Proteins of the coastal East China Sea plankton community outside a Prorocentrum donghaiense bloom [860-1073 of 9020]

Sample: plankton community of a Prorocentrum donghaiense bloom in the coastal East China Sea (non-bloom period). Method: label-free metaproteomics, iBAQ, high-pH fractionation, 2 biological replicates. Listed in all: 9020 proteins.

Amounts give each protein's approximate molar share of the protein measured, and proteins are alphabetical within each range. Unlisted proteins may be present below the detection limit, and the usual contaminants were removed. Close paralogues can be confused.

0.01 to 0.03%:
* CL1006.Contig3_All
* CL1079.Contig2_All 1-62 342 527 predicted protein from Phaeodactylum tricornutum
* CL10921.Contig2_All
* CL11294.Contig3_All 1-294 79 960 epsilon-cop from Chlamydomonas reinhardtii
* CL11552.Contig3_All 1-135 2 406 light harvesting protein from Emiliania huxleyi
* CL1163.Contig14_All 1-358 99 1172 class II fructose-1,6-bisphosphate aldolase from Pyrocystis lunula
* CL1322.Contig1_All Chaperonin CPN60-like 1, mitochondrial from Arabidopsis thaliana
* CL13525.Contig2_All Photosystem I reaction center subunit III, chloroplastic from Chlamydomonas reinhardtii
* CL14332.Contig6_All 1-416 719 1966 cell division protein FtsH from Chondrus crispus
* CL14332.Contig7_All 1-646 468 2405 PREDICTED: ATP-dependent zinc metalloprotease FTSH, chloroplastic from Nelumbo nucifera
* CL14443.Contig1_All 1-104 3 314 hypothetical protein THAOC_33470 from Thalassiosira oceanica
* CL14931.Contig4_All 1-498 72 1565 PREDICTED: glutathione reductase, chloroplastic-like from Brachypodium distachyon
* CL15874.Contig2_All 1-217 297 947 hypothetical protein GUITHDRAFT_86592 from Guillardia theta
* CL16160.Contig1_All
* CL16315.Contig2_All 1-156 143 610 unnamed protein product from Chondrus crispus
* CL164.Contig12_All 1-788 8 2371 polyprotein from Heterocapsa triquetra
* CL16429.Contig2_All 1-322 87 1052 hypothetical protein SELMODRAFT_443393 from Selaginella moellendorffii
* CL1681.Contig11_All 1-343 2 1030 plastid protein NAP50 from Alexandrium affine
* CL1725.Contig5_All 1-649 312 2258 hypothetical protein VOLCADRAFT_75431 from Volvox carteri
* CL17482.Contig1_All 1-289 61 927 hypothetical protein JCGZ_03365 from Jatropha curcas
* CL18922.Contig1_All 1-123 103 471 hypothetical protein GUITHDRAFT_70798 from Guillardia theta
* CL19666.Contig1_All
* CL19742.Contig4_All 1-240 31 750 eukaryotic translation initiation factor 2 subunit beta putative from Albugo laibachii
* CL20256.Contig2_All 1-190 1 570 light-harvesting protein, partial from Symbiodinium sp. C3
* CL206.Contig4_All 1-191 86 658 ribosomal protein S5 from Karlodinium veneficum
* CL21388.Contig3_All 1-378 163 1296 cell surface protein p43 from Lingulodinium polyedrum
* CL22454.Contig12_All
* CL22616.Contig2_All 1-472 92 1507 predicted protein from Thalassiosira pseudonana
* CL22664.Contig6_All 1-254 284 1045 predicted protein from Ostreococcus lucimarinus
* CL23618.Contig2_All 1-111 3 335 hypothetical protein GUITHDRAFT_154573 from Guillardia theta
* CL24166.Contig5_All 1-111 3 335 unknown from Noctiluca scintillans
* CL2535.Contig2_All 1-129 7 393 chlorophyll A-C binding protein from Pyrocystis lunula
* CL27549.Contig3_All 1-230 244 933 triose-phosphate isomerase from Emiliania huxleyi
* CL28869.Contig2_All 1-330 61 1050 class II RPD3 type histone deacetylase protein from Physcomitrella patens
* CL2895.Contig8_All 1-585 116 1870 hypothetical protein EMIHUDRAFT_441403 from Emiliania huxleyi
* CL29002.Contig2_All 1-109 43 369 Splicing factor, arginine/serine-rich 2 from Bathycoccus prasinos
* CL29399.Contig2_All 1-230 53 742 hypothetical protein GUITHDRAFT_95857 from Guillardia theta
* CL30316.Contig3_All 1-246 107 844 PREDICTED: 14-3-3-like protein from Musa acuminata
* CL3048.Contig1_All 1-123 62 430 chloroplast acyl carrier protein from Heterocapsa triquetra
* CL30819.Contig2_All 1-318 290 1243 predicted protein from Micromonas sp. RCC299
* CL3089.Contig2_All
* CL33684.Contig2_All 1-547 107 1747 PREDICTED: peptidyl-prolyl cis-trans isomerase FKBP62 from Prunus mume
* CL34009.Contig2_All 1-197 27 617 4-methyl-5(b-hydroxyethyl)-thiazole monophosphate biosynthesis protein, putative from Ectocarpus siliculosus
* CL34072.Contig2_All
* CL34628.Contig2_All 1-180 106 645 hypothetical protein GUITHDRAFT_152424 from Guillardia theta
* CL35334.Contig2_All
* CL3717.Contig2_All 1-73 92 310 DNA-directed RNA polymerase from Alexandrium fundyense
* CL38516.Contig1_All 1-610 67 1896 hypothetical protein THAOC_16090, partial from Thalassiosira oceanica
* CL38683.Contig2_All 1-675 115 2139 predicted protein from Micromonas sp. RCC299
* CL400.Contig9_All 1-115 1 345 peridinin-chlorophyll a-binding protein PCP precursor from Lingulodinium polyedrum
* CL4024.Contig10_All 1-129 4 390 chloroplast photosystem II 12 kDa extrinsic protein from Heterocapsa triquetra
* CL4024.Contig8_All 1-127 1 381 chloroplast photosystem II 12 kDa extrinsic protein from Heterocapsa triquetra
* CL43038.Contig1_All 1-94 78 359 hypothetical protein from Pfiesteria piscicida
* CL4338.Contig8_All 1-203 98 706 U2 snRNP auxiliary factor from Amphidinium carterae
* CL43478.Contig2_All 1-630 128 2017 unnamed protein product from Blastocystis hominis
* CL44002.Contig1_All
* CL4406.Contig3_All
* CL4535.Contig8_All 1-213 106 744 cyclophilin-like protein from Pfiesteria piscicida
* CL4576.Contig5_All
* CL4604.Contig2_All 1-304 264 1175 malate dehydrogenase from Heterocapsa triquetra
* CL46570.Contig7_All 1-426 68 1345 fructose-1,6-bisphosphate aldolase class II from Emiliania huxleyi
* CL4722.Contig1_All 1-170 24 533 Ribosomal protein L18e, conserved site from Ostreococcus tauri
* CL47584.Contig2_All 1-153 63 521 transcription factor BTF3-like protein from Phytophthora sojae
* CL4797.Contig4_All 1-404 118 1329 hypothetical protein AURANDRAFT_28673 from Aureococcus anophagefferens
* CL47993.Contig2_All 1-141 197 619 6,7-dimethyl-8-ribityllumazine synthase from Aphanomyces invadans
* CL49042.Contig3_All 1-360 180 1259 30S ribosomal protein S1 from Ectocarpus siliculosus
* CL50647.Contig2_All 1-297 6 896 hypothetical protein THAOC_30677 from Thalassiosira oceanica
* CL51696.Contig1_All 1-460 71 1450 predicted protein from Micromonas sp. RCC299
* CL52650.Contig2_All 1-392 217 1392 light-harvesting protein, partial from Symbiodinium sp. C3
* CL52963.Contig1_All 1-206 55 672 60S ribosomal protein L10 from Cyanidioschyzon merolae
* CL53460.Contig1_All 1-415 115 1359 hypothetical protein THAOC_21105 from Thalassiosira oceanica
* CL54272.Contig1_All 1-231 287 979 hypothetical protein from Vaucheria litorea
* CL54627.Contig3_All 1-200 61 660 peptidyl-prolyl cis-trans isomerase, cyclophilin-type from Chlamydomonas reinhardtii
* CL56278.Contig1_All
* CL58286.Contig1_All 1-165 134 628 PREDICTED: 60S ribosomal protein L6-1 from Cucumis melo
* CL58423.Contig2_All 1-731 44 2236 predicted protein from Micromonas sp. RCC299
* CL6252.Contig7_All 1-118 76 429 60s acidic ribosomal protein p1 from Pfiesteria piscicida
* CL62855.Contig3_All
* CL63210.Contig1_All 1-88 3 266 large subunit ribosomal protein L37Ae, cytoplasmic from Guillardia theta
* CL6338.Contig3_All
* CL64.Contig3_All 1-109 52 378 predicted protein from Thalassiosira pseudonana
* CL64672.Contig2_All 1-264 252 1043 predicted protein, partial from Micromonas pusilla
* CL65363.Contig1_All 1-147 50 490 60S ribosomal protein L27Ae from Galdieria sulphuraria
* CL6574.Contig2_All 1-229 291 977 hypothetical protein Gasu_26420 from Galdieria sulphuraria
* CL6651.Contig3_All 1-190 114 683 hypothetical protein GUITHDRAFT_152339 from Guillardia theta
* CL67703.Contig1_All 1-284 280 1131 PREDICTED: heterogeneous nuclear ribonucleoprotein 1-like from Solanum tuberosum
* CL68589.Contig4_All 1-565 134 1828 hypothetical protein EMIHUDRAFT_422478 from Emiliania huxleyi
* CL68770.Contig6_All 1-455 104 1468 UDP-glucose 6-dehydrogenase from Phaeodactylum tricornutum
* CL68876.Contig2_All 1-396 62 1249 PREDICTED: proliferation-associated protein 2G4 from Eucalyptus grandis
* CL6988.Contig5_All 1-133 76 474 hypothetical protein THAOC_05982 from Thalassiosira oceanica
* CL705.Contig27_All from Crypthecodinium cohnii
* CL7151.Contig2_All 1-238 66 779 protein disulfide-isomerase-like protein EhSep2 precursor from Prorocentrum minimum
* CL7159.Contig2_All 1-179 5 541 hypothetical protein GUITHDRAFT_138592 from Guillardia theta
* CL7475.Contig4_All 1-256 109 876 unnamed protein product from Coffea canephora
* CL7490.Contig6_All 1-286 159 1016 chloroplast O-methyltransferase from Karlodinium veneficum
* CL8737.Contig4_All 1-130 253 642 ATP synthase CF1 epsilon subunit from Heterocapsa triquetra
* CL9656.Contig11_All
* CL9872.Contig3_All
* CL9872.Contig4_All 1-639 128 2044 hypothetical protein EMIHUDRAFT_98324 from Emiliania huxleyi
* FCPB 1-143 1 429 Fucoxanthin-chlorophyll a-c binding protein B, chloroplastic from Phaeodactylum tricornutum
* Unigene104112_All 1-272 91 906 catechol-O-methyltransferase from Emiliania huxleyi
* Unigene115049_All
* Unigene115608_All 1-102 25 330 hypothetical protein OsJ_33419 from Oryza sativa
* Unigene11669_All 1-200 20 619 hypothetical protein THAOC_06305 from Thalassiosira oceanica
* Unigene117705_All 1-576 822 2549 30S ribosomal protein S1 from Ectocarpus siliculosus
* Unigene117963_All 1-149 2 448 chloroplast PEP synthase from Heterocapsa triquetra
* Unigene118864_All 1-422 423 1688 mitochondrial processing peptidase from Galdieria sulphuraria
* Unigene121684_All_1
* Unigene122675_All 1-168 11 514 hypothetical protein AURANDRAFT_61077 from Aureococcus anophagefferens
* Unigene122832_All 1-262 89 874 phosphoglycerate mutase 1 from Pfiesteria piscicida
* Unigene124102_All 1-153 172 630 FKBP-like protein from Coccomyxa subellipsoidea
* Unigene1267_All 1-165 99 593 ubiquitin conjugating enzyme 1 from Symbiodinium sp. C3
* Unigene137210_All 1-187 6 566 PREDICTED: 60S ribosomal protein L7a-like from Cicer arietinum
* Unigene142286_All 1-239 95 811 phosphomannomutase from Thalassiosira pseudonana
* Unigene142620_All 1-97 2 292 Sm-like protein from Pfiesteria piscicida
* Unigene142793_All 1-152 5 460 cytochrome c550 (chloroplast) from Chrysochromulina sp. CCMP291
* Unigene143631_All 1-198 61 654 single domain cyclophilin-type peptidyl-prolyl cis-trans protein from Prorocentrum minimum
* Unigene148408_All 1-127 25 405 40S ribosomal protein S24 from Pfiesteria piscicida
* Unigene149507_All
* Unigene149508_All 1-113 65 403 predicted protein from Hordeum vulgare
* Unigene152358_All 1-185 33 587 hypothetical protein EMIHUDRAFT_436386 from Emiliania huxleyi
* Unigene156368_All 1-382 176 1321 putative ATP-sulfurylase from Emiliania huxleyi
* Unigene156854_All 1-660 144 2123 hypothetical protein GUITHDRAFT_165730 from Guillardia theta
* Unigene157269_All 1-117 260 610 FKBP-type peptidyl-prolyl cis-trans isomerase 11 from Ectocarpus siliculosus
* Unigene157291_All 1-241 41 763 calrectulin from Heterocapsa triquetra
* Unigene161945_All 1-450 1130 2479 [pt] photosystem II PsbC protein from Galdieria sulphuraria
* Unigene16225_All 1-137 19 429 RL23a, ribosomal protein 23a 60S large ribosomal subunit from Thalassiosira pseudonana
* Unigene167783_All 1-183 65 613 PREDICTED: nascent polypeptide-associated complex subunit alpha-like from Vitis vinifera
* Unigene169046_All
* Unigene170023_All 1-379 89 1225 hypothetical protein THAOC_03561 from Thalassiosira oceanica
* Unigene172706_All 1-244 31 762 triosephosphate isomerase cytoplasmic type from Chlorella pyrenoidosa
* Unigene174738_All 1-134 98 499 unknown protein from Heterocapsa triquetra
* Unigene174915_All 1-239 41 757 putative plastid light harvesting protein isoform 44, partial from Aureococcus anophagefferens
* Unigene175525_All 1-241 98 820 calrectulin from Heterocapsa triquetra
* Unigene175932_All 1-1080 62 3301 atp-citrate synthase from Nannochloropsis gaditana
* Unigene176539_All 1-125 82 456 ribosomal protein S10 from Amphidinium carterae
* Unigene178957_All 1-223 123 791 eukaryotic initiation factor 4E from Pfiesteria piscicida
* Unigene179130_All 1-251 61 813 unknown from Picea sitchensis
* Unigene179260_All 1-524 11 1582 hypothetical protein MTR_4g076030 from Medicago truncatula
* Unigene179911_All 1-504 158 1669 PSII CP47 apoprotein from Heterocapsa triquetra
* Unigene180864_All 1-190 62 631 small subunit ribosomal protein S7e_1, cytoplasmic from Guillardia theta
* Unigene181669_All 1-418 3 1256 class II fructose-1,6-bisphosphate aldolase from Guillardia theta
* Unigene18313_All 1-115 33 377 RL22, ribosomal protein 22 60S large ribosomal subunit from Thalassiosira pseudonana
* Unigene185250_All 1-127 74 454 hypothetical protein THAOC_05982 from Thalassiosira oceanica
* Unigene192395_All 1-112 40 375 unnamed protein product from Albugo candida
* Unigene194018_All 1-411 28 1260 predicted protein from Phaeodactylum tricornutum
* Unigene21209_All
* Unigene23180_All 1-274 83 904 probable prohibitin from Cyanidioschyzon merolae
* Unigene2396_All 1-310 95 1024 hypothetical protein THAOC_09489 from Thalassiosira oceanica
* Unigene24352_All 1-164 10 501 conserved unknown protein from Ectocarpus siliculosus
* Unigene25691_All 1-228 96 779 eukaryotic initiation factor 4E from Pfiesteria piscicida
* Unigene25746_All
* Unigene2664_All 1-533 91 1689 conserved unknown protein from Ectocarpus siliculosus
* Unigene279453_All 1-82 3 248 calrectulin from Heterocapsa triquetra
* Unigene281574_All 1-148 1 444 glyceraldehyde-3-phosphate dehydrogenase precursor from Phaeodactylum tricornutum
* Unigene292041_All 1-114 1 342 beta tubulin, partial from Heterocapsa illdefina
* Unigene309019_All 1-76 19 246 large subunit ribosomal protein P0, cytoplasmic from Guillardia theta
* Unigene32903_All 1-174 37 558 outer dynein arm docking complex 3 from Micromonas pusilla
* Unigene35458_All from Crypthecodinium cohnii
* Unigene358740_All
* Unigene360862_All 1-86 2 259 plastid fucoxanthin chlorophyll a/c protein from Durinskia baltica
* Unigene364658_All
* Unigene36933_All 1-214 45 686 hypothetical protein H310_10160 from Aphanomyces invadans
* Unigene37227_All
* Unigene3728_All 1-496 56 1543 PREDICTED: LOW QUALITY PROTEIN: U4/U6 small nuclear ribonucleoprotein Prp31-like from Phoenix dactylifera
* Unigene394440_All 1-247 28 768 fucoxanthin chlorophyll a/c protein, deviant from Phaeodactylum tricornutum
* Unigene39709_All 1-407 116 1336 PREDICTED: enolase from Musa acuminata
* Unigene39791_All_1
* Unigene39815_All 1-171 80 592 cyclophilin-like protein from Pfiesteria piscicida
* Unigene40013_All 1-193 61 639 GTP-binding protein SAR1 from Phytophthora infestans
* Unigene407464_All 1-58 2 175 cyclophilin-like protein from Pfiesteria piscicida
* Unigene40978_All 1-148 110 553 protein disulfide-isomerase from Alexandrium fundyense
* Unigene433429_All
* Unigene437857_All 1-320 31 990 class II fructose-bisphosphate aldolase from Thalassiosira oceanica
* Unigene43930_All 1-391 445 1617 Photosystem II stability/assembly factor from Nannochloropsis gaditana
* Unigene44033_All
* Unigene44979_All
* Unigene461291_All
* Unigene465115_All 1-60 132 311 hypothetical protein GUITHDRAFT_90710 from Guillardia theta
* Unigene468420_All
* Unigene471155_All 1-110 21 350 predicted protein from Phaeodactylum tricornutum
* Unigene48508_All 1-223 50 718 hypothetical protein EUTSA_v10025789mg from Eutrema salsugineum
* Unigene485629_All
* Unigene50186_All 1-196 32 619 hypothetical protein H310_11146, partial from Aphanomyces invadans
* Unigene504115_All_1
* Unigene50779_All 1-170 75 584 hypothetical protein EMIHUDRAFT_432789 from Emiliania huxleyi
* Unigene52013_All 1-123 60 428 ribosomal protein L22 from Karlodinium veneficum
* Unigene526146_All 1-101 12 314 unknown from Picea sitchensis
* Unigene549341_All 1-153 71 529 40S ribosomal protein S18, partial from Prorocentrum minimum
* Unigene549939_All
* Unigene57792_All 1-109 162 488 PREDICTED: probable splicing factor 3A subunit 1 isoform X2 from Nicotiana tomentosiformis
* Unigene578473_All 1-178 2 535 triose-phosphate isomerase from Emiliania huxleyi
* Unigene58262_All
* Unigene5850_All 1-224 73 744 hypothetical protein SPRG_00348 from Saprolegnia parasitica
* Unigene6181_All 1-274 120 941 hypothetical protein AURANDRAFT_19572 from Aureococcus anophagefferens
* Unigene629089_All 1-77 6 236 oxygen-evolving enhancer protein 3 from Phaeodactylum tricornutum
* Unigene6323_All 1-187 487 1047 ribosomal protein L1 (chloroplast) from Cerataulina daemon
* Unigene64730_All 1-149 166 612 peptidyl-prolyl cis-trans isomerase, FKBP-type from Ostreococcus lucimarinus
* Unigene65559_All 1-134 33 434 50S ribosomal protein L11 from Grateloupia taiwanensis
* Unigene66775_All 1-124 3 374 unknown from Noctiluca scintillans
* Unigene670292_All 1-755 95 2359 threonyl-trna synthetase from Nannochloropsis gaditana
* Unigene67779_All 1-116 310 657 RL22, ribosomal protein 22 60S large ribosomal subunit from Thalassiosira pseudonana
* Unigene68480_All 1-643 46 1974 hypothetical protein JCGZ_20411 from Jatropha curcas
* Unigene714927_All
* Unigene78063_All 1-107 12 332 hypothetical protein M569_11140, partial from Genlisea aurea
* Unigene80879_All 1-162 302 787 conserved hypothetical protein from Phytophthora infestans
* Unigene81454_All 1-245 403 1137 hypothetical protein AURANDRAFT_4415, partial from Aureococcus anophagefferens
* Unigene83950_All 1-202 100 705 G-strand telomere-binding protein from Prorocentrum minimum
* Unigene94493_All
* Unigene97124_All 1-148 45 488 predicted protein from Thalassiosira pseudonana
* Unigene97393_All
* Unigene98963_All 1-652 99 2054 hypothetical protein Esi_0131_0074 from Ectocarpus siliculosus
* Unigene99553_All 1-331 62 1054 cysteine protease 1 from Noctiluca scintillans
* Unigene99566_All 1-253 104 862 manganese superoxide dismutase from Symbiodinium sp. C15